## Ptpn18 (Tyrosine-protein phosphatase non-receptor type 18) in Mus musculus

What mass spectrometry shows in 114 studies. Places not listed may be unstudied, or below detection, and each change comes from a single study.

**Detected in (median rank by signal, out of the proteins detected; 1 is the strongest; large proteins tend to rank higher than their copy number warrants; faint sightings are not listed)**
  germinal vesicle oocytes: rank 570 of 3800 (2 studies, 190 to 950)
  immortalized bone marrow-derived macrophages: rank 810 of 4400 (5 studies, 660 to 3100)
  late 1-cell embryo: rank 910 of 5200 (2 studies, 770 to 1100)
  MII oocytes: rank 940 of 5200 (2 studies, 900 to 970)
  colon tuft cells: rank 390 of 830 (1 study)
  blood progenitor cells: rank 1400 of 8300 (1 study)
  late 2-cell embryo: rank 1100 of 5200 (2 studies, 940 to 1400)
  bone marrow inflammatory monocytes: rank 1400 of 6700 (1 study)
  intestine: rank 1700 of 8000 (1 study)
  naive CD4+ T cells: rank 1000 of 3100 (1 study)
  T cells: rank 1300 of 4500 (2 studies, 980 to 1700)
  BV-2 cells: rank 1600 of 6200 (3 studies, 910 to 3800)
  Hoxb8 progenitor cells: rank 1400 of 4800 (1 study)
  oocytes: rank 1300 of 3600 (4 studies, 800 to 2800)
  spleen T cells: rank 1200 of 3300 (1 study)
  BMA3.1A7 cells: rank 1600 of 5500 (1 study)
  bone marrow-derived dendritic cells: rank 1300 of 3200 (1 study)
  bone marrow monocytes: rank 1500 of 4100 (1 study)
  CD8+ T cells: rank 1900 of 6500 (10 studies, middle half 1200 to 2300)
  peritoneal macrophages: rank 2000 of 6800 (1 study)
  osteoclasts: rank 1400 of 3400 (1 study)
  full-grown oocytes: rank 1200 of 2200 (1 study)
  LSK hematopoietic stem and progenitor cells: rank 1000 of 1500 (1 study)
  mast cells: rank 2200 of 6600 (1 study)
  bone marrow-derived macrophages (Mus musculus with Mycobacterium avium): rank 1300 of 2100 (1 study)
  bone marrow-derived macrophages: rank 2100 of 5600 (8 studies, middle half 1600 to 3100)
  splenic CD4+ T cells: rank 1200 of 1700 (1 study)
  CD4+ T cells: rank 2200 of 6100 (5 studies, 1700 to 3600)
  lineage-negative bone marrow cells: rank 1800 of 4000 (1 study)
  J774A.1 cells: rank 2200 of 5900 (1 study)
  marginal zone B cells: rank 2000 of 4900 (1 study)
  splenic marginal zone B cells: rank 2000 of 4900 (1 study)
  Hoxb8-derived macrophages: rank 1900 of 4300 (1 study)
  Th2 cells: rank 2500 of 7100 (1 study)
  activated T cells: rank 1400 of 2300 (1 study)
  1-cell embryo: rank 1500 of 2500 (1 study)
  cytotoxic T cells: rank 2500 of 6600 (5 studies, 2000 to 3000)
  MutuDC cells: rank 2500 of 6400 (1 study)
  induced regulatory T cells: rank 1900 of 3800 (1 study)
  oocytes and preimplantation embryos: rank 1700 of 2600 (1 study)
  Hoxb8-derived neutrophils: rank 2000 of 3900 (1 study)
  IMG microglial cells: rank 3000 of 8100 (1 study)
  femur: rank 2800 of 6200 (1 study)
  AML cells: rank 2700 of 5600 (1 study)
  microglia: rank 2800 of 6300 (7 studies, 790 to 4500)
  spleen: rank 3300 of 8100 (7 studies, 1700 to 5000)
  bone marrow neutrophils: rank 2300 of 3700 (2 studies, 2200 to 2400)
  B cells: rank 3100 of 6000 (1 study)
  bone marrow pro/pre-B cells: rank 2500 of 4200 (1 study)
  peritoneal exudate cells: rank 2800 of 4700 (1 study)
  leukemia stem cells: rank 3200 of 6100 (2 studies, 1700 to 4600)
  preMegE bone marrow progenitors: rank 2700 of 4200 (1 study)
  thymus: rank 3700 of 7800 (3 studies, 1400 to 4400)
  activated splenocytes: rank 3000 of 5000 (1 study)
  preCFU-E bone marrow progenitors: rank 2900 of 4400 (1 study)
  pelvis: rank 3400 of 6100 (1 study)
  Ba/F3 cells: rank 3400 of 5700 (1 study)
  spleen B cells: rank 3300 of 5300 (1 study)
  RAW264.7 cells: rank 3300 of 5300 (3 studies, 2800 to 3400)
  forearm bone: rank 3700 of 6400 (1 study)
  hematopoietic progenitor cells: rank 4000 of 6600 (1 study)
  mini-oocytes: rank 4000 of 6000 (1 study)
  small intestine: rank 4300 of 6900 (1 study)
  lung tumor: rank 3900 of 5500 (1 study)
  activated B cells: rank 4600 of 7800 (2 studies)
  gonadal white adipocytes: rank 4700 of 7600 (1 study)
  spinal cord macrophages: rank 4900 of 8400 (1 study)
  intestinal epithelial cells: rank 4600 of 7300 (1 study)

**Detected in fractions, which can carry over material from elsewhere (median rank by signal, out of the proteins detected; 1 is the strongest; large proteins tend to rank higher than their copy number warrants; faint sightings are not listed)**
  RAW264.7 cells, exosomes: rank 180 of 790 (1 study)
  bone marrow neutrophils, neutrophil extracellular traps: rank 800 of 4600 (1 study)
  bone marrow neutrophils, neutrophil extracellular traps (Mus musculus with SFTS virus): rank 1200 of 4200 (1 study)
  bone marrow, cytoplasm: rank 2200 of 7300 (1 study)

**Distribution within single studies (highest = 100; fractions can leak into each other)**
  thymus 100, spleen 73, lung 19
  MII oocytes 100, late 1-cell embryo 87, late 2-cell embryo 66, 4-cell embryo 64, down to blastocyst 9
  microglia 100, BV-2 cells 47, cultured microglia 19

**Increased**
  primary B cells from mouse lymph nodes | activated vs naive | 3.9× (n=3)
  CD19+ B cells sorted from lymph nodes of adult C57BL/6 mice | LPS and IL-4 (24 h) vs naive | 1.5× (n=3)
  B cells purified from lymph nodes of adult C57BL/6 mice | anti-CD40 (40 h) vs naive | 1.8× (n=3)
  B cells purified from lymph nodes of adult C57BL/6 mice | anti-IgM (40 h) vs naive | 1.9× (n=3)
  B cells purified from lymph nodes of adult C57BL/6 mice | anti-IgM + anti-CD40 (40 h) vs naive | 1.7× (n=3)
  B cells purified from lymph nodes of adult C57BL/6 mice | anti-IgM + anti-CD40 + IL-4 (40 h) vs naive | 1.8× (n=3)
  B cells purified from lymph nodes of adult C57BL/6 mice | anti-IgM + IL-4 (40 h) vs naive | 1.6× (n=3)
  sorted CD45-intermediate B220-intermediate IgM-negative pro- and pre-B cell precursors from bone marrow of mice | leukemia with heterozygous mutant IL7R vs control pro/pre-B cells | 1.6× (n=3)
  sorted CD45-intermediate B220-intermediate IgM-negative pro- and pre-B cell precursors from bone marrow of mice | leukemia with homozygous mutant IL7R vs control pro/pre-B cells | 1.8× (n=3)
  immortalized mouse macrophages (wild type) | LPS (6 h) vs untreated | 3.8× (n=3)
  immortalized mouse macrophages with CRISPR MARCKS knockout | LPS (6 h) vs untreated, in MARCKS knockout cells | 4.5× (n=3)
  immortalized mouse macrophages with CRISPR MARCKS knockout | LPS (24 h) vs untreated, in MARCKS knockout cells | 3.5× (n=3)
  extracellular vesicles from mouse macrophage cultures | Ba-EVs (periodontitis model) vs control EVs | 1.3× (n=3)
  cultured primary mouse mast cells | IL-4 and IL-33 vs untreated | 1.8× (n=4)
  cultured primary mouse mast cells | IgE, IL-4 and IL-33 vs untreated | 1.6× (n=4)
  oocytes isolated from mouse ovaries | postnatal day 5 vs day 2 | 6.7× (n=6)
  oocytes isolated from mouse ovaries | postnatal day 10 vs day 5 | 2× (n=6)
  pancreas of mice | cerulein-induced acute pancreatitis vs sham | 1.5× (n=6)

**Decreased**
  mouse oocytes and preimplantation embryos | 8-cell embryo vs 4-cell embryo | 1.7× (n=3)
  primary B cells from mouse lymph nodes, activated in culture | rapamycin vs no rapamycin, both with anti-IgM + anti-CD40 + IL-4 | 1.6× (n=3)
  primary B cells from mouse lymph nodes | MYCi361 vs untreated, both activated | 1.6× (n=3)
  blastocysts from C57BL/6J female x PWK/PhJ male mice, cultured in vitro from 8-cell embryos vs full-grown oocytes of C57BL/6J female mice | blastocyst vs full-grown oocyte | quantified only in Full-grown oocyte (n=2)
  membrane fraction of bone marrow cells from INR leukemic mice cultured ex vivo | methyl beta-cyclodextrin (6 h) vs vehicle | 1.7× (n=3)
  primary CD4+ T cells from mice transduced with an empty vector | CD3/CD28 activation for 24 h vs non-stimulated, empty vector | 3.2× (n=4)
  primary CD4+ T cells from mice transduced with an empty vector | CD3/CD28 activation for 48 h vs non-stimulated, empty vector | 3.3× (n=4)
  in vitro activated cytotoxic T lymphocytes from mouse, maintained in IL-2 | Usp30 knockout vs wild type, both restimulated with anti-CD3 for 4.5 h | 1.5× (n=4)
  J774.2 mouse macrophage cells | Mycobacterium tuberculosis infection (MOI 5, 24 h) vs uninfected | 1.6× (n=3)
  primary hepatocytes isolated from liver of adult male C57BL/6NTac mice and 2D-cultured vs liver of adult male C57BL/6NTac mice | 24 h 2D culture of primary hepatocytes vs whole liver | quantified only in Liver (n=8)
  RAW264.7-Dox-Cas9 mouse macrophage cells with Cas9 induced by doxycycline | LPS vs untreated, in ROSA control knockout cells | 2.2× (n=3)
  flow-sorted splenic CD4+ T cells from Plasmodium chabaudi-infected mice at day 6 of infection | activated (CD11a-positive) vs control (CD11a-negative) CD4+ T cells, in P2rx7 knockout mice | 1.7× (n=3)
  subcutaneous white adipose tissue of male C57BL/6J mice | cold (5 °C) vs thermoneutral (30 °C), 3 weeks | 2× (n=5)
  murine T cells | hypoxia vs normoxia, wild type | 1.8× (n=4)
  in vitro-expanded IL-17-producing γδ T cells from mouse lymph nodes | IL-1β and IL-23 (psoriatic) vs IL-7 alone (homeostatic) | 2.3× (n=12)

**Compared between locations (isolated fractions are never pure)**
  Mus musculus bone marrow monocytes | CD11b-high vs CD11b-low precursors, both from control mice | 1.7× higher (n=4)
  Mus musculus | tuft cells vs secretory progenitors and deep crypt secretory cells | quantified only in Tuft (n=3)

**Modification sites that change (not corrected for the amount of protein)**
  Y381 phosphotyrosine (Q61152): mouse NMuMG mammary epithelial cells stably expressing the indicated construct | Fgfr2 lacking exon 18 vs full-length Fgfr2 | 4.2× higher (n=3)